**Mus musculus GLIPR1-like protein 1 (Glipr1l1) [Q9DAG6]**

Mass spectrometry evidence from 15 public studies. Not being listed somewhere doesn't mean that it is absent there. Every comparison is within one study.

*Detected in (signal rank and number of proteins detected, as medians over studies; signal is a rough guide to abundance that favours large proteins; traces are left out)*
sperm  no. 300 of 4200 (3 studies, 170 to 930)
testis  no. 990 of 4400 (7 studies, 540 to 2200)
round spermatids  no. 2100 of 6100 (2 studies, 500 to 3700)
epididymal white adipose tissue  no. 2300 of 4400 (1 study)

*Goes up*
round spermatids vs late diplotene spermatocytes [sorted male germ cells from mouse testis]: 4.2-fold (n=3)

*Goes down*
Tmem232 knockout vs wild type [sperm from the cauda epididymis of 8-week-old male mice]: 2.1-fold (n=3)
human aromatase overexpression (AROM+) vs wild type [testis of 11-month-old male mice]: 3.4-fold (n=3)
Mov10l1 conditional knockout vs littermate control [testes of adult mice]: 5.6-fold (n=5)
NHWD870 (4 mg/kg, 3 weeks) vs untreated [testis of six-week-old male C57 mice]: 1.4-fold (n=3)